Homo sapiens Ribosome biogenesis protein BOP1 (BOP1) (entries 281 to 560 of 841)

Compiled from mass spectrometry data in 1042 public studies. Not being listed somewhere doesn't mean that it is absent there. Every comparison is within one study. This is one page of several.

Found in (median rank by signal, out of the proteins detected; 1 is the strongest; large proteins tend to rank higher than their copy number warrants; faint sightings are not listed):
- hematopoietic stem cells [rank 1200 of 3500 (1 study)]
- LPS141 cells [rank 1700 of 6600 (1 study)]
- lymphoblastoid cells [rank 1200 of 3600 (2 studies, 850 to 1600)]
- MM6 cells [rank 1600 of 5900 (1 study)]
- AsPC-1 cells [rank 1300 of 4000 (3 studies, 1200 to 1400)]
- CHME3 cells [rank 1300 of 3800 (1 study)]
- U-87 MG cells [rank 1800 of 7900 (2 studies, 1600 to 2100)]
- HEL cells [rank 1500 of 5500 (1 study)]
- AMO-1 cells [rank 1300 of 3900 (2 studies, 880 to 1700)]
- IMR-90 cells [rank 1800 of 7500 (1 study)]
- HCCLM3 cells [rank 1600 of 5800 (1 study)]
- NB4 cells [rank 1500 of 4900 (2 studies, 1300 to 1600)]
- iPSC-derived neural cells [rank 1900 of 8300 (1 study)]
- SW48 cells [rank 1200 of 3400 (1 study)]
- peripheral blood leukocytes [rank 1400 of 4100 (1 study)]
- T-ALL cells [rank 1500 of 4800 (2 studies, 320 to 2600)]
- dermal microvascular endothelial cells [rank 1700 of 6700 (2 studies, 1100 to 2400)]
- MM.1S cells [rank 1600 of 5600 (8 studies, middle half 1200 to 1700)]
- foreskin fibroblasts [rank 1800 of 7200 (1 study)]
- MFM223 and MDA-MB-231 cells [rank 1800 of 6900 (1 study)]
- Mono-Mac-6 cells [rank 1700 of 6000 (1 study)]
- CCRF-CEM cells [rank 1300 of 3600 (1 study)]
- kidney tubular epithelial cells [rank 2100 of 9200 (1 study)]
- ACHN cells [rank 1300 of 3400 (1 study)]
- SK-MEL-2 cells [rank 1800 of 6600 (1 study)]
- PC-3 cells [rank 1700 of 5800 (10 studies, middle half 1000 to 2200)]
- liver endothelial cells [rank 2000 of 8400 (1 study)]
- T cells [rank 1500 of 4400 (5 studies, 690 to 3600)]
- HPNE cells [rank 1500 of 4900 (1 study)]
- cardiac endothelial cells [rank 2000 of 8400 (1 study)]
- NCI-H660 cells [rank 2100 of 9500 (1 study)]
- RH36 cells [rank 1400 of 4300 (1 study)]
- NIH:OVCAR-3 cells [rank 1600 of 4900 (1 study)]
- Ramos cells [rank 1500 of 4500 (5 studies, 1000 to 3600)]
- H4 cells [rank 1600 of 5100 (1 study)]
- HPB-ALL cells [rank 1300 of 3200 (1 study)]
- H1792 cells [rank 1200 of 2900 (1 study)]
- blood outgrowth endothelial cells [rank 2000 of 8300 (1 study)]
- OVSAHO cells [rank 1600 of 5000 (1 study)]
- EBC-1 cells [rank 1900 of 7100 (1 study)]
- 92-1 cells [rank 1200 of 2900 (1 study)]
- CuFi-5 cells [rank 1400 of 3700 (1 study)]
- iPSC-derived cardiomyocytes [rank 1800 of 6100 (6 studies, 1500 to 3400)]
- HFFF2 cells (Homo sapiens with Human betaherpesvirus 5) [rank 1900 of 6800 (1 study)]
- breast [rank 1700 of 5900 (1 study)]
- MCF-7 cells [rank 1600 of 5000 (27 studies, middle half 1200 to 1900)]
- KM12C cells [rank 1900 of 6800 (1 study)]
- THP-1 macrophages (Homo sapiens with Vaccinia virus) [rank 1900 of 7200 (1 study)]
- KMS-34 cells [rank 1600 of 4700 (1 study)]
- fibroblasts (Homo sapiens with human cytomegalovirus) [rank 1900 of 6600 (1 study)]
- SKOV3-IP1 cells [rank 1800 of 6300 (1 study)]
- THP-1 cells (Homo sapiens with Semliki Forest virus) [rank 1600 of 4900 (1 study)]
- iPSC-derived cardiomyocyte differentiation culture [rank 1500 of 4400 (1 study)]
- Ewing sarcoma cells [rank 2000 of 7300 (1 study)]
- iPSC-derived macrophages [rank 2200 of 9100 (1 study)]
- NBL-S cells [rank 1400 of 3900 (1 study)]
- iPSC-derived cardioids [rank 1600 of 4600 (1 study)]
- NLF cells [rank 1400 of 3600 (1 study)]
- fibroblasts (Homo sapiens with Murine respirovirus) [rank 2000 of 7300 (1 study)]
- medulloblastoma [rank 2000 of 7700 (2 studies, 1600 to 2500)]
- MNT-1 cells [rank 1800 of 5800 (2 studies, 1700 to 1800)]
- 2102Ep cells [rank 1300 of 3200 (1 study)]
- BE(2)-C cells [rank 1700 of 5400 (2 studies, 1500 to 1900)]
- T47D cells [rank 1800 of 5700 (4 studies, 1200 to 2000)]
- ACH-3P cells [rank 1200 of 2600 (1 study)]
- U251 cells [rank 1700 of 5400 (3 studies, 990 to 2000)]
- intrahepatic cholangiocarcinoma cell lines [rank 1200 of 2700 (1 study)]
- LS174T cells [rank 1600 of 4700 (2 studies, 1300 to 1900)]
- P12-ICHIKAWA cells [rank 1400 of 3300 (1 study)]
- H1688 cells [rank 1100 of 2200 (1 study)]
- DU145 cells [rank 1900 of 6200 (2 studies, 1800 to 2000)]
- Ewing sarcoma xenograft tumors (Homo sapiens with Mus musculus) [rank 1800 of 5600 (1 study)]
- cancer-associated fibroblasts [rank 2000 of 6700 (2 studies, 1500 to 2400)]
- pancreatic stellate cells [rank 1600 of 4200 (1 study)]
- patient-derived tumoroids [rank 2000 of 6600 (1 study)]
- luminal progenitor cells [rank 1800 of 5800 (1 study)]
- Huh7 cells (Homo sapiens with Zika virus) [rank 1000 of 1800 (1 study)]
- lung [rank 2300 of 8800 (3 studies, 2100 to 2800)]
- cholangiocytes [rank 2100 of 7500 (1 study)]
- epidermis [rank 1200 of 2600 (1 study)]
- Caki-1 cells [rank 1300 of 2800 (2 studies, 1200 to 1400)]
- DKFZ-BT40 cells [rank 1800 of 5600 (1 study)]
- NCI-H1650 cells [rank 1400 of 3300 (1 study)]
- Caki-2 cells [rank 1400 of 3300 (1 study)]
- jejunal enteroids [rank 2000 of 6700 (1 study)]
- liver sinusoidal endothelial cells [rank 2000 of 6800 (1 study)]
- endothelial colony forming cells [rank 2200 of 8300 (1 study)]
- OECM-1 cells [rank 2000 of 6700 (1 study)]
- leukemic stem/progenitor cells [rank 2200 of 7800 (1 study)]
- SUP-T1 cells [rank 1300 of 2700 (2 studies, 1200 to 1300)]
- pericytes [rank 2000 of 6500 (1 study)]
- bone marrow plasma cells [rank 1600 of 4400 (2 studies, 1400 to 1900)]
- H9 embryonic stem cells [rank 1700 of 4600 (1 study)]
- fibroblasts [rank 2000 of 6800 (5 studies, 870 to 2200)]
- HFFF-TERT fibroblasts (Homo sapiens with Human betaherpesvirus 5) [rank 2100 of 7000 (2 studies, 1900 to 2300)]
- SK-HEP-1 cells [rank 1500 of 3600 (1 study)]
- PEER cells [rank 1500 of 3400 (1 study)]
- RPTEC/TERT1 cells [rank 1400 of 3300 (2 studies, 1300 to 1600)]
- melanoma [rank 2200 of 7400 (2 studies, 1400 to 2900)]
- RMG-1 cells [rank 1300 of 2500 (1 study)]
- Ishikawa cells [rank 2100 of 6800 (1 study)]
- mesenchymal stem cells [rank 2100 of 6900 (2 studies, 2000 to 2200)]
- UPMM3 cells [rank 1400 of 3200 (1 study)]
- pericytes (Homo sapiens with Human immunodeficiency virus 1 with Severe acute respiratory syndrome coronavirus 2) [rank 2000 of 6500 (1 study)]
- HLE-B3 cells [rank 1700 of 4600 (1 study)]
- ALL-SIL cells [rank 1500 of 3300 (1 study)]
- MRC-5 cells [rank 1500 of 3500 (1 study)]
- skin tumor [rank 2100 of 6500 (1 study)]
- HPAF-II cells [rank 1600 of 3800 (2 studies)]
- lentoid bodies [rank 2400 of 8700 (1 study)]
- BT40 cells [rank 1800 of 4600 (1 study)]
- MOLT-16 cells [rank 1500 of 3400 (1 study)]
- Caco-2 cells [rank 1900 of 5200 (5 studies, 1000 to 2600)]
- MDA-MB-468 cells [rank 1900 of 5600 (5 studies, 1400 to 3000)]
- choroid plexus organoids [rank 2100 of 6300 (1 study)]
- low-grade serous ovarian carcinoma cell lines [rank 1900 of 5500 (1 study)]
- OKF6/TERT1 cells [rank 1700 of 4100 (1 study)]
- pericytes (Homo sapiens with Severe acute respiratory syndrome coronavirus 2) [rank 2100 of 6500 (1 study)]
- N/TERT keratinocytes [rank 1800 of 4700 (1 study)]
- HPAC cells [rank 1700 of 4300 (2 studies, 1600 to 1900)]
- mobilized peripheral blood CD34+ cells [rank 2400 of 8300 (1 study)]
- CD34+ bone marrow cells [rank 1700 of 4100 (1 study)]
- BxPC-3 cells [rank 1300 of 2400 (1 study)]
- Hs 766T cells [rank 1300 of 2400 (2 studies, 1200 to 1400)]
- Expi293F cells [rank 1500 of 3400 (1 study)]
- CD4+CCR6+ T cells [rank 1900 of 5000 (1 study)]
- Huh7 cells (Homo sapiens with Dengue virus) [rank 1100 of 1800 (1 study)]
- LM2 cells [rank 2300 of 7400 (1 study)]
- Huh7 cells (Homo sapiens with Poliovirus) [rank 1100 of 1800 (1 study)]
- OCI cells [rank 1400 of 2900 (1 study)]
- LN-18 cells [rank 1300 of 2300 (1 study)]
- trophoblast stem cells [rank 1900 of 5200 (2 studies, 1700 to 2200)]
- TT cells [rank 2400 of 8100 (1 study)]
- HPDE cells [rank 1400 of 2500 (1 study)]
- memory T cells [rank 2000 of 5500 (1 study)]
- UPMD2 cells [rank 1500 of 3200 (1 study)]
- urothelial tumor cells [rank 1700 of 3700 (1 study)]
- colon organoids [rank 2400 of 7500 (1 study)]
- glioma stem cells [rank 2300 of 7000 (3 studies, 2300 to 2500)]
- DKFZ-BT66 cells [rank 2100 of 5700 (1 study)]
- osteoblasts [rank 2300 of 7100 (1 study)]
- mesangial cells [rank 2300 of 6800 (1 study)]
- trophectoderm stem cells [rank 1500 of 3000 (1 study)]
- MKL-1 cells (Homo sapiens with Merkel cell polyomavirus) [rank 1700 of 3900 (1 study)]
- THP-1 macrophages [rank 2000 of 5200 (6 studies, 1100 to 2700)]
- neural progenitor cells [rank 2200 of 6500 (4 studies, 730 to 3000)]
- medulloblastoma tumor [rank 2500 of 8300 (1 study)]
- liver metastasis [rank 2300 of 7000 (1 study)]
- MUTZ-3 cells [rank 1800 of 4200 (1 study)]
- CD34+ hematopoietic stem/progenitor cells [rank 2300 of 7000 (1 study)]
- HK-2 cells (Homo sapiens with Severe acute respiratory syndrome coronavirus 2) [rank 1800 of 4300 (1 study)]
- SK-N-BE(2) cells [rank 2200 of 6600 (2 studies, 780 to 3700)]
- 786-O cells [rank 1300 of 2200 (1 study)]
- organotypic epidermis [rank 2300 of 6700 (1 study)]
- iPSC-derived myoblasts [rank 2100 of 5700 (1 study)]
- skin [rank 1900 of 4700 (3 studies, 1200 to 2300)]
- HFFF2 cells [rank 2300 of 6700 (1 study)]
- ECRF24 cells [rank 1600 of 3300 (1 study)]
- LOUCY cells [rank 1700 of 3600 (1 study)]
- C3A cells [rank 1700 of 3400 (1 study)]
- epidermal keratinocytes [rank 1700 of 3400 (2 studies, 1000 to 2300)]
- adipose-derived stem cells [rank 1600 of 3100 (1 study)]
- KM12SM cells [rank 2400 of 6700 (1 study)]
- chronic lymphocytic leukemia cells [rank 1800 of 3800 (3 studies, 1700 to 2000)]
- HSB-2 cells [rank 1700 of 3300 (1 study)]
- brainstem organoids [rank 1600 of 3000 (1 study)]
- NT2-D1 cells [rank 2000 of 4800 (1 study)]
- PeTa cells [rank 1800 of 3700 (1 study)]
- Capan-2 cells [rank 2000 of 4900 (1 study)]
- iPSC-derived neurons [rank 2400 of 6900 (5 studies, 1400 to 3900)]
- H1944 cells [rank 1500 of 2700 (1 study)]
- triple-negative breast cancer cells [rank 1400 of 2300 (1 study)]
- SK-OV-3 cells [rank 2100 of 4800 (3 studies, 1300 to 2800)]
- SUIT-2 cells [rank 1400 of 2300 (2 studies, 1300 to 1500)]
- hepatic stellate cells [rank 2400 of 6400 (1 study)]
- HGEK-16 gingival keratinocytes (Homo sapiens with Aggregatibacter aphrophilus with Aggregatibacter actinomycetemcomitans) [rank 1700 of 3300 (1 study)]
- KARPAS-45 cells [rank 1700 of 3400 (1 study)]
- HK-2 cells [rank 2100 of 4600 (2 studies, 1500 to 2600)]
- ARPE-19 cells [rank 2500 of 6600 (2 studies, 2200 to 2700)]
- granulosa cells [rank 2200 of 5200 (2 studies, 1700 to 2700)]
- WaGa cells (Homo sapiens with Merkel cell polyomavirus) [rank 2000 of 4200 (1 study)]
- breast tumor [rank 2100 of 4600 (5 studies, 1500 to 3200)]
- CD8+ T cells [rank 1600 of 2800 (2 studies, 1400 to 1800)]
- olfactory neuroepithelial cells [rank 1700 of 2900 (1 study)]
- bronchial epithelial cells (Homo sapiens with Severe acute respiratory syndrome coronavirus 2) [rank 2200 of 5400 (1 study)]
- NCI-H838 cells [rank 1700 of 3100 (1 study)]
- KM12L4a cells [rank 2300 of 5600 (1 study)]
- umbilical vein endothelial cells [rank 2300 of 5600 (4 studies, 1800 to 2700)]
- naive T cells [rank 2300 of 5400 (1 study)]
- intestinal organoid monolayers (Homo sapiens with microbial community) [rank 2500 of 6300 (1 study)]
- KURAMOCHI cells [rank 2200 of 5100 (1 study)]
- HSMM-C3 cells [rank 2000 of 4100 (1 study)]
- bronchial epithelial cells [rank 2100 of 4600 (2 studies, 2100 to 2200)]
- metastatic pancreatic ductal adenocarcinoma tumor [rank 2600 of 7000 (1 study)]
- peripheral blood mononuclear cells [rank 2400 of 5900 (3 studies, 1100 to 2900)]
- HGEK-16 gingival keratinocytes (Homo sapiens with Aggregatibacter aphrophilus) [rank 1800 of 3300 (1 study)]
- CaOV3 cells [rank 2200 of 5000 (1 study)]
- breast cell lines [rank 1500 of 2300 (1 study)]
- HCT-15 cells [rank 2400 of 5900 (2 studies, 2200 to 2700)]
- bronchial epithelial cells (Homo sapiens with Severe acute respiratory syndrome-related coronavirus) [rank 2300 of 5400 (1 study)]
- dermal lymphatic endothelial cells [rank 2200 of 4600 (1 study)]
- coronary artery endothelial cells [rank 2200 of 4800 (2 studies, 2100 to 2300)]
- HGEK-16 gingival keratinocytes [rank 1800 of 3100 (1 study)]
- DAOY cells [rank 2500 of 5900 (2 studies, 2200 to 2800)]
- HGEK-16 gingival keratinocytes (Homo sapiens with Aggregatibacter actinomycetemcomitans) [rank 1900 of 3300 (1 study)]
- HFF-1 cells (Homo sapiens with Human betaherpesvirus 5) [rank 2300 of 5100 (1 study)]
- iPSC-derived astrocytes [rank 2700 of 6800 (4 studies, 2200 to 3400)]
- astrocytes [rank 2200 of 4800 (2 studies, 2000 to 2500)]
- regulatory T cells [rank 1800 of 3100 (1 study)]
- iPSC-derived midbrain progenitor cells [rank 2700 of 6700 (1 study)]
- KGN cells [rank 2100 of 4100 (3 studies, 1800 to 2800)]
- endothelial cells [rank 2100 of 4300 (1 study)]
- conventional CD4+ T cells [rank 1800 of 3000 (1 study)]
- skin fibroblasts [rank 2200 of 4500 (5 studies, 1400 to 3500)]
- 3D bone model [rank 1900 of 3300 (1 study)]
- ovarian carcinoma [rank 2200 of 4400 (1 study)]
- astrocytes (Homo sapiens with Human immunodeficiency virus 1 with Severe acute respiratory syndrome coronavirus 2) [rank 2400 of 5600 (1 study)]
- PL45 cells [rank 1600 of 2500 (1 study)]
- iPSC-derived podocytes [rank 1900 of 3400 (1 study)]
- HEK293T cells (Homo sapiens with Severe acute respiratory syndrome coronavirus 2) [rank 2400 of 5200 (1 study)]
- RPE1 cells [rank 2100 of 3800 (4 studies, 1600 to 2700)]
- UMRC-2 cells [rank 1600 of 2400 (1 study)]
- cerebral organoids [rank 2600 of 6100 (5 studies, 1800 to 3600)]
- H1975 cells [rank 1800 of 3000 (1 study)]
- IMR-32 cells [rank 1900 of 3200 (1 study)]
- keratinocytes [rank 2200 of 4200 (4 studies, 1100 to 2600)]
- kidney organoids [rank 2200 of 4200 (1 study)]
- UPMM2 cells [rank 1900 of 3000 (1 study)]
- iPSC-derived astrocytes (Homo sapiens with JC polyomavirus) [rank 3000 of 7600 (1 study)]
- CD3+ T cells [rank 1900 of 3100 (1 study)]
- pancreatic neuroendocrine neoplasm [rank 2900 of 7000 (1 study)]
- dermal fibroblasts [rank 2700 of 5900 (5 studies, 1900 to 3100)]
- VCaP cells [rank 2800 of 6300 (2 studies, 2200 to 3300)]
- pancreatic duct-like organoids [rank 2500 of 5000 (2 studies, 2300 to 2600)]
- skull [rank 2000 of 3300 (1 study)]
- retinal pigment epithelium [rank 3000 of 7100 (1 study)]
- spleen [rank 2000 of 3200 (1 study)]
- astrocytes (Homo sapiens with Severe acute respiratory syndrome coronavirus 2) [rank 2600 of 5600 (1 study)]
- amniotic fluid cells [rank 1800 of 2700 (1 study)]
- HFFF-TERT fibroblasts (Homo sapiens with human cytomegalovirus) [rank 2700 of 5800 (1 study)]
- colon [rank 2700 of 5600 (2 studies, 2400 to 3000)]
- ovarian tumor [rank 3100 of 7300 (3 studies, 2000 to 4000)]
- Tig120 fibroblasts [rank 2100 of 3500 (1 study)]
- monocyte-derived macrophages [rank 2800 of 5700 (3 studies, 2200 to 3700)]
- cardiac organoids [rank 2600 of 5100 (2 studies, 1300 to 4000)]
- enteroids [rank 2900 of 6300 (1 study)]
- pancreas [rank 2700 of 5400 (2 studies)]
- telencephalic organoids [rank 2800 of 5900 (1 study)]
- mammary xenograft tumor (Homo sapiens with Mus musculus) [rank 3300 of 8100 (1 study)]
- neural stem cells [rank 3400 of 8400 (2 studies, 2700 to 4100)]
- OMM2.5 cells [rank 2200 of 3400 (1 study)]
- urinary bladder [rank 2500 of 4600 (1 study)]
- craniopharyngioma [rank 2300 of 3600 (1 study)]
- skin organoid epidermis [rank 3200 of 7100 (1 study)]
- induced neurons [rank 3300 of 7600 (3 studies, 1700 to 3300)]
- thymus [rank 2100 of 3100 (1 study)]
- head and neck squamous cell carcinoma tumor [rank 3600 of 9200 (1 study)]
- epidermis of skin equivalent [rank 2300 of 3700 (1 study)]
- HFF-1 cells [rank 2800 of 5400 (3 studies, 2600 to 2900)]
- oral squamous cell carcinoma [rank 2600 of 4600 (1 study)]
- esophagus [rank 3000 of 5900 (2 studies, 2300 to 3600)]
- aortic smooth muscle cells [rank 2800 of 5300 (1 study)]
- neurons [rank 2900 of 5800 (1 study)]
- cultured adipocytes [rank 3000 of 6000 (1 study)]
- placenta barrier model [rank 3300 of 7000 (1 study)]
- iPSC-derived retinal pigment epithelium [rank 3400 of 7600 (1 study)]
- activated CD4+ T cells [rank 2300 of 3400 (1 study)]
- glioblastoma primary cells [rank 2200 of 3200 (1 study)]
- double-positive cells [rank 3000 of 5800 (1 study)]
- bone marrow mesenchymal stromal cells [rank 3000 of 5800 (1 study)]
- pancreatic tumor [rank 3600 of 8200 (2 studies, 2900 to 4400)]
- SCC61 cells [rank 2300 of 3300 (1 study)]
- bone marrow mesenchymal progenitor cells [rank 2400 of 3500 (1 study)]
- liver spheroids [rank 3100 of 5900 (1 study)]
- cardiac fibroblasts [rank 2600 of 3900 (1 study)]
- monocytes [rank 2400 of 3400 (1 study)]
- liver [rank 3000 of 5400 (6 studies, 2600 to 4800)]
- primary hepatocytes [rank 3000 of 5400 (2 studies, 2800 to 3300)]
- colorectal adenoma [rank 3000 of 5200 (2 studies, 2500 to 3500)]
- intracellular in epithelial cells (Pseudomonas aeruginosa with Homo sapiens) [rank 2700 of 4200 (1 study)]